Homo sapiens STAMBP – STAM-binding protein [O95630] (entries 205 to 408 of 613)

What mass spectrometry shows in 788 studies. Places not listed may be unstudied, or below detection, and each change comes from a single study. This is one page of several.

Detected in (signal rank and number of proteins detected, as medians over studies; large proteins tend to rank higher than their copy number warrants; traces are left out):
HEL92.1.7 cells	rank 2500 of 5800 (1 study)
limbal epithelial stem cells	rank 2100 of 4100 (1 study)
A549 cells (Homo sapiens with Influenza A virus)	rank 2800 of 7100 (4 studies, 2200 to 3800)
prostate cancer cells	rank 3000 of 8400 (2 studies, 2400 to 3700)
chronic lymphocytic leukemia cells	rank 1800 of 3000 (1 study)
brain	rank 2400 of 5100 (1 study)
KGN cells	rank 2300 of 4600 (2 studies, 2200 to 2300)
PSN1 cells	rank 3200 of 8900 (1 study)
SCC61 cells	rank 1900 of 3300 (1 study)
endometrium	rank 2100 of 4000 (1 study)
thoracic aorta	rank 2800 of 6800 (1 study)
GAMG cells	rank 2800 of 7000 (2 studies, 2700 to 2900)
Mono-Mac-6 cells	rank 2600 of 6000 (1 study)
HEK293T cells (Homo sapiens with Severe acute respiratory syndrome coronavirus 2)	rank 2400 of 5200 (1 study)
lung	rank 2900 of 7300 (4 studies, 1900 to 3600)
PNT1A cells	rank 2500 of 5300 (1 study)
NCI-H1568 cells	rank 2800 of 7200 (1 study)
CD4+CCR6+ T cells	rank 2400 of 5000 (1 study)
OE19 cells	rank 1900 of 3200 (1 study)
SU.86.86 cells	rank 3000 of 7900 (1 study)
TEX cells	rank 2800 of 6800 (1 study)
cerebral cortex	rank 2500 of 5600 (3 studies, 2400 to 2900)
MOLM-13 cells	rank 2600 of 5800 (3 studies, 2400 to 3500)
valve interstitial cells	rank 2900 of 7600 (1 study)
PL45 cells	rank 1700 of 2500 (1 study)
HepG2 cells	rank 2800 of 7000 (16 studies, middle half 2600 to 3400)
choroid plexus organoids	rank 2700 of 6300 (1 study)
UT-7 cells	rank 2600 of 5900 (1 study)
DLD-1 cells	rank 2600 of 5600 (6 studies, 2200 to 3400)
T cells	rank 2400 of 5100 (3 studies, 2400 to 2800)
SUP-T1 cells	rank 1900 of 3100 (1 study)
JSQ-3 cells	rank 1900 of 3300 (1 study)
iPSC-derived neuronal cells	rank 3000 of 7600 (1 study)
lung tumor	rank 2800 of 6600 (3 studies, 1400 to 4800)
HPAF-II cells	rank 2400 of 4900 (1 study)
NB4 cells	rank 2600 of 6000 (1 study)
IMR-90 cells	rank 3000 of 7500 (1 study)
Hep3B2.1-7 cells	rank 2800 of 6600 (1 study)
MelJuSo cells	rank 2800 of 6700 (1 study)
OCI-AML3 cells	rank 2500 of 5200 (2 studies, 2400 to 2500)
P12-ICHIKAWA cells	rank 2000 of 3300 (1 study)
HFFF2 cells (Homo sapiens with Human betaherpesvirus 5)	rank 2800 of 6800 (1 study)
PC-3 cells	rank 2900 of 6900 (7 studies, 2300 to 3500)
K562 cells	rank 2700 of 6200 (20 studies, middle half 2200 to 3000)
right atrium	rank 2500 of 5200 (2 studies, 2100 to 2900)
ovarian carcinoma	rank 2300 of 4400 (1 study)
PEER cells	rank 2000 of 3400 (1 study)
entorhinal cortex	rank 2400 of 4800 (1 study)
T47D cells	rank 2600 of 5600 (5 studies, 1600 to 3700)
SIG-M5 cells	rank 2700 of 5800 (1 study)
HPDE cells	rank 1800 of 2500 (1 study)
renal proximal tubular epithelial cells	rank 3000 of 7500 (1 study)
TT cells	rank 3100 of 8100 (1 study)
colon cancer cells	rank 2700 of 6100 (1 study)
activated CD4+ T cells	rank 2100 of 3400 (1 study)
RKO cells	rank 2900 of 7000 (5 studies, 2500 to 3100)
U1 cells (Homo sapiens with Human immunodeficiency virus 1)	rank 2800 of 6400 (1 study)
heart left ventricle	rank 2900 of 6800 (2 studies, 2500 to 3300)
carotid atherosclerotic plaque	rank 2300 of 4400 (1 study)
THP-1 macrophages	rank 2600 of 5500 (5 studies, 2300 to 2900)
OE33 cells	rank 2400 of 4600 (2 studies, 1600 to 3200)
SET-2 cells	rank 2700 of 5900 (1 study)
cortical organoids	rank 2600 of 5500 (2 studies, 2600 to 2700)
KM12 cells	rank 2600 of 5500 (2 studies, 1600 to 3600)
embryoid bodies	rank 3000 of 7200 (1 study)
LM3 cells	rank 2600 of 5300 (1 study)
temporal cortex	rank 2500 of 4800 (2 studies, 2000 to 2900)
induced regulatory T cells	rank 2100 of 3500 (1 study)
MM6 cells	rank 2700 of 5900 (1 study)
HEK293 Flp-In cells	rank 3300 of 8400 (1 study)
SK-BR-3 cells	rank 2700 of 5700 (2 studies, 2400 to 2900)
THP-1 cells	rank 2800 of 6100 (9 studies, middle half 2500 to 3000)
A431/CCKBR cells	rank 2100 of 3500 (1 study)
MEL202 R625G-DEG cells	rank 3200 of 7900 (1 study)
oral squamous cell carcinoma	rank 2400 of 4600 (1 study)
KYSE-270 cells	rank 3300 of 8300 (1 study)
iPSC-derived neural cells	rank 3300 of 8300 (1 study)
HL-60 cells	rank 2700 of 5500 (4 studies, 2400 to 3100)
renal proximal tubular epithelial cells (Homo sapiens with BK polyomavirus)	rank 3100 of 7500 (1 study)
bronchoalveolar lavage fluid	rank 2400 of 4600 (1 study)
SK-MEL-147 cells	rank 3200 of 8000 (1 study)
OCI-AML5 cells	rank 2800 of 5900 (1 study)
foreskin fibroblasts	rank 3100 of 7200 (1 study)
EBC-1 cells	rank 3000 of 7100 (1 study)
bone marrow mesenchymal stromal cells	rank 2800 of 5800 (1 study)
kidney	rank 2700 of 5400 (2 studies, 2600 to 2700)
kidney cortex	rank 2800 of 6200 (1 study)
patient-derived glioblastoma cells	rank 2300 of 4100 (1 study)
HCT116 cells	rank 2800 of 6000 (24 studies, middle half 2500 to 3000)
SeAx cells	rank 2100 of 3500 (1 study)
ME-1 cells	rank 2800 of 5800 (1 study)
Flp-In 293 cells	rank 3200 of 7700 (1 study)
U-87 MG cells	rank 3200 of 7900 (2 studies, 3100 to 3400)
OCI-AML2 cells	rank 2600 of 5200 (2 studies, 2400 to 2800)
sperm	rank 3000 of 6800 (2 studies, 2500 to 3500)
peripheral blood mononuclear cells	rank 2800 of 6100 (4 studies, 2200 to 3400)
NCI-H1975 cells	rank 3200 of 7900 (1 study)
motor cortex	rank 2000 of 3000 (1 study)
LGG275 astrocytoma cells	rank 2700 of 5300 (1 study)
HCCLM3 cells	rank 2800 of 5800 (1 study)
KARPAS-45 cells	rank 2100 of 3400 (1 study)
Huh7 cells (Homo sapiens with Severe acute respiratory syndrome coronavirus 2)	rank 2400 of 4200 (1 study)
T-REx-293 cells	rank 3100 of 7100 (2 studies, 2600 to 3600)
placenta barrier model	rank 3100 of 7000 (1 study)
blastocyst	rank 2800 of 5800 (1 study)
SCC13 cells	rank 2400 of 4400 (1 study)
OMM2.5 cells	rank 2100 of 3400 (1 study)
bone marrow mesenchymal stem cells	rank 2800 of 5500 (2 studies, 1900 to 3600)
Calu-3 cells	rank 3200 of 7400 (2 studies, 2900 to 3500)
tumor	rank 2900 of 6200 (1 study)
hippocampus	rank 2400 of 4200 (3 studies, 1700 to 2500)
NBL-S cells	rank 2300 of 3900 (1 study)
Kasumi-1 cells	rank 2700 of 5200 (2 studies, 2500 to 2900)
telencephalic organoids	rank 2900 of 5900 (1 study)
transplanted colon organoids	rank 2600 of 4700 (1 study)
MDA-MB-231-LM2 cells	rank 2800 of 5600 (1 study)
pancreatic stroma	rank 2700 of 5300 (1 study)
HGEK-16 gingival keratinocytes (Homo sapiens with Aggregatibacter actinomycetemcomitans)	rank 2200 of 3300 (1 study)
metastatic pancreatic ductal adenocarcinoma tumor	rank 3100 of 7000 (1 study)
KURAMOCHI cells	rank 2700 of 5100 (1 study)
iPSC-derived microglia	rank 3000 of 6500 (3 studies, 1600 to 3000)
RPTEC/TERT1 cells	rank 2400 of 4000 (1 study)
AC16 cells	rank 3000 of 6500 (2 studies, 2400 to 3600)
cerebral organoids	rank 3000 of 6500 (6 studies, 1500 to 4000)
HFFF-TERT fibroblasts (Homo sapiens with Human betaherpesvirus 5)	rank 3200 of 7000 (2 studies, 3000 to 3400)
myoblasts (Homo sapiens with Zika virus)	rank 2200 of 3300 (1 study)
cultured breast cell line	rank 3200 of 6900 (1 study)
left ventricle	rank 3000 of 6200 (3 studies, 2700 to 3500)
tumor pericytes	rank 2800 of 5600 (1 study)
A2780 cells	rank 3300 of 7300 (3 studies, 3200 to 3400)
HPNE cells	rank 2700 of 4900 (1 study)
colorectal tumor	rank 3400 of 8000 (2 studies)
SNU-C5 cells (Homo sapiens with Escherichia coli)	rank 3600 of 9100 (1 study)
tonsil	rank 2300 of 3600 (2 studies, 1400 to 3100)
H4 cells	rank 2700 of 5100 (1 study)
RD cells	rank 3400 of 7700 (2 studies, 3200 to 3500)
monocyte-derived macrophages	rank 2900 of 5800 (4 studies, 2200 to 4600)
head and neck squamous cell carcinoma tumor	rank 3700 of 9200 (1 study)
CCRF-CEM cells	rank 2300 of 3600 (1 study)
NCI-H929 cells	rank 3500 of 8500 (1 study)
HFFF-TERT fibroblasts	rank 3200 of 6900 (2 studies, 2200 to 4200)
induced pluripotent stem cells	rank 3400 of 7900 (10 studies, middle half 3200 to 3600)
sensorimotor cortex	rank 2200 of 3200 (1 study)
MOLT-16 cells	rank 2200 of 3400 (1 study)
pericytes	rank 3100 of 6500 (1 study)
fibroblasts (Homo sapiens with Murine respirovirus)	rank 3300 of 7300 (1 study)
SEM cells	rank 3500 of 8100 (1 study)
HFFF-TERT fibroblasts (Homo sapiens with Vaccinia virus)	rank 3200 of 6900 (2 studies, 2200 to 4200)
RCC4 cells	rank 3100 of 6300 (1 study)
C3A cells	rank 2300 of 3400 (1 study)
HFF-1 cells	rank 3300 of 7200 (2 studies, 3100 to 3500)
hematopoietic stem cells	rank 2300 of 3500 (1 study)
medulloblastoma tumor	rank 3500 of 8300 (1 study)
stem cell-derived cerebral organoids	rank 2900 of 5600 (1 study)
HUVEC-CS cells	rank 3000 of 5900 (1 study)
iPSC-derived retinal pigment epithelium	rank 3400 of 7600 (1 study)
synovial fibroblasts	rank 3000 of 6000 (1 study)
pericytes (Homo sapiens with Severe acute respiratory syndrome coronavirus 2)	rank 3100 of 6500 (1 study)
left atrium	rank 2800 of 5300 (1 study)
medulloblastoma	rank 3400 of 7700 (2 studies, 3400 to 3500)
SQ20B cells	rank 2200 of 3200 (1 study)
pericytes (Homo sapiens with Human immunodeficiency virus 1 with Severe acute respiratory syndrome coronavirus 2)	rank 3200 of 6500 (1 study)
imBMEP-A cells	rank 2300 of 3500 (1 study)
neural progenitor cells	rank 3300 of 7300 (3 studies, 2600 to 4000)
dental pulp stem cells	rank 2600 of 4400 (1 study)
organotypic epidermis	rank 3200 of 6700 (1 study)
A549-ACE2 cells (Homo sapiens with Severe acute respiratory syndrome coronavirus 2)	rank 3000 of 5700 (3 studies, 2000 to 3400)
myoblasts	rank 2300 of 3400 (1 study)
osteosarcoma cells	rank 3300 of 7100 (1 study)
skin tumor	rank 3200 of 6500 (1 study)
T2 cells	rank 2700 of 4700 (1 study)
fibroblasts (Homo sapiens with human cytomegalovirus)	rank 3200 of 6600 (1 study)
craniopharyngioma	rank 2900 of 5300 (1 study)
SNU-C5 cells	rank 3500 of 8000 (1 study)
AC16 cells (Homo sapiens with Severe acute respiratory syndrome coronavirus 2)	rank 2600 of 4400 (1 study)
SUM159PT cells	rank 2900 of 5600 (5 studies, 2200 to 3400)
HMEC-1 cells	rank 2300 of 3300 (1 study)
dermal fibroblasts	rank 3100 of 6100 (4 studies, 2300 to 3700)
JJN-3 cells	rank 3600 of 8400 (1 study)
BxPC-3 cells	rank 2300 of 3400 (2 studies)
HCC1937 cells	rank 2500 of 4100 (1 study)
BLM cells	rank 3500 of 7700 (1 study)
brain microvascular endothelial cells	rank 2700 of 4500 (2 studies, 2500 to 2800)
esophagus	rank 3100 of 6000 (1 study)
nasal epithelium ALI culture (Homo sapiens with Severe acute respiratory syndrome coronavirus 2)	rank 2600 of 4300 (1 study)
blood outgrowth endothelial cells	rank 3700 of 8300 (1 study)
HGEK-16 gingival keratinocytes (Homo sapiens with Aggregatibacter aphrophilus with Aggregatibacter actinomycetemcomitans)	rank 2300 of 3300 (1 study)
osteoblasts	rank 3400 of 7100 (1 study)
iPSC-derived myoblasts	rank 3000 of 5700 (1 study)
IGROV1 cells	rank 2900 of 5200 (1 study)
nasal epithelium ALI culture	rank 2600 of 4300 (1 study)
cerebellum	rank 2500 of 3900 (1 study)
occipital cortex	rank 2500 of 3800 (1 study)
substantia nigra	rank 2900 of 5200 (1 study)
MCF10A cells	rank 3500 of 7300 (4 studies, 3100 to 3700)
BT-474 cells	rank 3100 of 5800 (4 studies, 2300 to 4000)
articular chondrocytes	rank 3500 of 7200 (1 study)
LNCaP cells	rank 3300 of 6400 (4 studies, 1700 to 3800)
BeWo b30 cells	rank 2600 of 4000 (1 study)
ovarian tumor	rank 3500 of 7300 (3 studies, 2300 to 3600)
LNCaP AI cells	rank 3300 of 6700 (1 study)
pancreatic cancer cells	rank 3400 of 7000 (2 studies, 2100 to 4700)
HaCaT cells	rank 3700 of 8400 (3 studies, 3100 to 4000)
A375R cells	rank 3100 of 5600 (1 study)